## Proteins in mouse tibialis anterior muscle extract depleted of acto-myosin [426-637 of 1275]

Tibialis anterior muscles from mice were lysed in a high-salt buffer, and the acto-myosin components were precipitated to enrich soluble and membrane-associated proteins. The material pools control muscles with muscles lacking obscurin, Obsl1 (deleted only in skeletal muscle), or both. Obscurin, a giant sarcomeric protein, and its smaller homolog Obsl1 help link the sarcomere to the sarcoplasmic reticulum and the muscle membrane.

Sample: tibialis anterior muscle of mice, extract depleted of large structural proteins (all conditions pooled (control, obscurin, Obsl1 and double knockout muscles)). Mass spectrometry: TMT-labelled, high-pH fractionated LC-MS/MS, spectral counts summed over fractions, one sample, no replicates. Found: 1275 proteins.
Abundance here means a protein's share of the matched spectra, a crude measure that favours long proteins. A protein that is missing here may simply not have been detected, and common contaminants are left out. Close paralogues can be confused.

| rank | gene or accession | share (ppm) |
| --- | --- | --- |
| 426 | gi|1039732199 | 350 |
| 427 | gi|7305061 | 350 |
| 428 | gi|124339826 | 350 |
| 429 | gi|20270267 | 350 |
| 430 | gi|262263372 | 350 |
| 431 | gi|31982273 | 350 |
| 432 | gi|6678085 | 350 |
| 433 | gi|21644577 | 350 |
| 434 | gi|161484668 | 350 |
| 435 | gi|459352741 | 350 |
| 436 | gi|102468565 | 350 |
| 437 | gi|10946574 | 350 |
| 438 | gi|568968079 | 350 |
| 439 | gi|31543976 | 350 |
| 440 | gi|19527310 | 340 |
| 441 | gi|225543183 | 340 |
| 442 | gi|33859650 | 340 |
| 443 | gi|33563266 | 340 |
| 444 | gi|6755781 | 340 |
| 445 | gi|12963737 | 340 |
| 446 | gi|6679803 | 340 |
| 447 | gi|254553372 | 340 |
| 448 | gi|569008633 | 340 |
| 449 | gi|6755372 | 340 |
| 450 | gi|22122515 | 340 |
| 451 | gi|239051067 | 340 |
| 452 | gi|30840984 | 340 |
| 453 | gi|9789985 | 340 |
| 454 | gi|6671549 | 340 |
| 455 | gi|170763467 | 340 |
| 456 | gi|254692880 | 330 |
| 457 | gi|6755114 | 330 |
| 458 | gi|568997281 | 330 |
| 459 | gi|160333193 | 330 |
| 460 | gi|407262920 | 330 |
| 461 | gi|74315988 | 330 |
| 462 | gi|161016820 | 330 |
| 463 | gi|160707911 | 330 |
| 464 | gi|113205059 | 330 |
| 465 | gi|31543902 | 330 |
| 466 | gi|40254507 | 330 |
| 467 | gi|6677995 | 330 |
| 468 | gi|31560313 | 330 |
| 469 | gi|239052674 | 330 |
| 470 | gi|568969771 | 330 |
| 471 | gi|257796239 | 330 |
| 472 | gi|326807033 | 330 |
| 473 | gi|14149756 | 330 |
| 474 | gi|6681079 | 330 |
| 475 | gi|28077015 | 310 |
| 476 | gi|157951598 | 310 |
| 477 | gi|112181182 | 310 |
| 478 | gi|21703884 | 310 |
| 479 | gi|34740335 | 310 |
| 480 | gi|227499238 | 310 |
| 481 | gi|21450277 | 310 |
| 482 | gi|58037267 | 310 |
| 483 | gi|29789199 | 310 |
| 484 | gi|37718970 | 310 |
| 485 | gi|33563282 | 310 |
| 486 | gi|6754994 | 310 |
| 487 | gi|6755204 | 310 |
| 488 | gi|116734870 | 310 |
| 489 | gi|1039789776 | 310 |
| 490 | gi|568950272 | 310 |
| 491 | gi|6680596 | 310 |
| 492 | gi|6678329 | 310 |
| 493 | gi|6753060 | 310 |
| 494 | gi|160707925 | 310 |
| 495 | gi|568992628 | 300 |
| 496 | gi|33859809 | 300 |
| 497 | gi|161377418 | 300 |
| 498 | gi|158303335 | 300 |
| 499 | gi|148277080 | 300 |
| 500 | gi|205830428 | 300 |
| 501 | gi|1039791051 | 300 |
| 502 | gi|357197158 | 300 |
| 503 | gi|17975500 | 300 |
| 504 | gi|226530884 | 300 |
| 505 | gi|226437651 | 300 |
| 506 | gi|34328075 | 300 |
| 507 | gi|124486652 | 300 |
| 508 | gi|6753504 | 300 |
| 509 | gi|7305599 | 300 |
| 510 | gi|124248577 | 300 |
| 511 | gi|7949037 | 300 |
| 512 | gi|334724448 | 300 |
| 513 | gi|568950016 | 300 |
| 514 | gi|34610235 | 300 |
| 515 | gi|6679299 | 300 |
| 516 | gi|23943828 | 300 |
| 517 | gi|569003053 | 300 |
| 518 | gi|1039779611 | 290 |
| 519 | gi|11230802 | 290 |
| 520 | gi|100817933 | 290 |
| 521 | gi|568961539 | 290 |
| 522 | gi|22094989 | 290 |
| 523 | gi|45504394 | 290 |
| 524 | gi|170014720 | 290 |
| 525 | gi|1039737842 | 290 |
| 526 | gi|126012517 | 290 |
| 527 | gi|134948032 | 290 |
| 528 | gi|34538598 | 290 |
| 529 | gi|568921830 | 290 |
| 530 | gi|160707896 | 290 |
| 531 | gi|125656150 | 290 |
| 532 | gi|161016799 | 290 |
| 533 | gi|17933768 | 290 |
| 534 | gi|21489969 | 290 |
| 535 | gi|12963497 | 290 |
| 536 | gi|6724311 | 290 |
| 537 | gi|226958643 | 280 |
| 538 | gi|254039658 | 280 |
| 539 | gi|170932536 | 280 |
| 540 | gi|7242197 | 280 |
| 541 | gi|171846263 | 280 |
| 542 | gi|31980998 | 280 |
| 543 | gi|224994260 | 280 |
| 544 | gi|112807186 | 280 |
| 545 | gi|244789999 | 280 |
| 546 | gi|124244040 | 280 |
| 547 | gi|171906578 | 280 |
| 548 | gi|157951713 | 280 |
| 549 | gi|33859654 | 280 |
| 550 | gi|22164798 | 280 |
| 551 | gi|13385992 | 280 |
| 552 | gi|29789148 | 280 |
| 553 | gi|110347487 | 280 |
| 554 | gi|157277969 | 280 |
| 555 | gi|9506983 | 280 |
| 556 | gi|1039764233 | 280 |
| 557 | gi|31981273 | 280 |
| 558 | gi|1030311308 | 280 |
| 559 | gi|118403322 | 260 |
| 560 | gi|1039779585 | 260 |
| 561 | gi|77404392 | 260 |
| 562 | gi|28892859 | 260 |
| 563 | gi|110625886 | 260 |
| 564 | gi|32441290 | 260 |
| 565 | gi|256818746 | 260 |
| 566 | gi|165932379 | 260 |
| 567 | gi|31981515 | 260 |
| 568 | gi|1039740404 | 260 |
| 569 | gi|6679647 | 260 |
| 570 | gi|188497724 | 260 |
| 571 | gi|117956377 | 260 |
| 572 | gi|254540082 | 260 |
| 573 | gi|1039776962 | 250 |
| 574 | gi|31982393 | 250 |
| 575 | gi|8393866 | 250 |
| 576 | gi|153791270 | 250 |
| 577 | gi|21311891 | 250 |
| 578 | gi|6755100 | 250 |
| 579 | gi|6677813 | 250 |
| 580 | gi|189409138 | 250 |
| 581 | gi|13385726 | 250 |
| 582 | gi|19527306 | 250 |
| 583 | gi|225579045 | 250 |
| 584 | gi|6677809 | 250 |
| 585 | gi|312836847 | 250 |
| 586 | gi|145966915 | 250 |
| 587 | gi|21704066 | 250 |
| 588 | gi|176865892 | 250 |
| 589 | gi|118197277 | 250 |
| 590 | gi|157951706 | 250 |
| 591 | gi|568968333 | 250 |
| 592 | gi|163954941 | 250 |
| 593 | gi|124487313 | 250 |
| 594 | gi|13385260 | 250 |
| 595 | gi|311771533 | 250 |
| 596 | gi|1039748641 | 240 |
| 597 | gi|228008337 | 240 |
| 598 | gi|114205431 | 240 |
| 599 | gi|76881807 | 240 |
| 600 | gi|7106439 | 240 |
| 601 | gi|568942909 | 240 |
| 602 | gi|30794450 | 240 |
| 603 | gi|10946940 | 240 |
| 604 | gi|568952748 | 240 |
| 605 | gi|111494223 | 240 |
| 606 | gi|227452236 | 240 |
| 607 | gi|225543548 | 240 |
| 608 | gi|6755206 | 240 |
| 609 | gi|27754130 | 240 |
| 610 | gi|114431250 | 240 |
| 611 | gi|160333789 | 240 |
| 612 | gi|6755482 | 240 |
| 613 | gi|269954677 | 240 |
| 614 | gi|50053824 | 240 |
| 615 | gi|1039735454 | 220 |
| 616 | gi|21312570 | 220 |
| 617 | gi|260064007 | 220 |
| 618 | gi|1039738294 | 220 |
| 619 | gi|19072792 | 220 |
| 620 | gi|6754254 | 220 |
| 621 | gi|165377271 | 220 |
| 622 | gi|169234938 | 220 |
| 623 | gi|238814391 | 220 |
| 624 | gi|6671702 | 220 |
| 625 | gi|22122795 | 220 |
| 626 | gi|87252711 | 220 |
| 627 | gi|51093840 | 220 |
| 628 | gi|31981066 | 220 |
| 629 | gi|31981100 | 220 |
| 630 | gi|13385854 | 220 |
| 631 | gi|117959921 | 220 |
| 632 | gi|483968030 | 220 |
| 633 | gi|283135186 | 220 |
| 634 | gi|34538610 | 220 |
| 635 | gi|46049022 | 220 |
| 636 | gi|161016824 | 220 |
| 637 | gi|7305363 | 220 |